APZ42_031015, Sex lethal, Daphnia magna [A0A0N7ZN80]

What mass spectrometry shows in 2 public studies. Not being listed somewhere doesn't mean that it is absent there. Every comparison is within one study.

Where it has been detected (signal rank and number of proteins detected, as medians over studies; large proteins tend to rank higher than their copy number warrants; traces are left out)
  gut [rank 880 of 5000 (1 study)]
  whole organism [rank 630 of 2300 (1 study)]
  whole body [rank 1900 of 4400 (1 study)]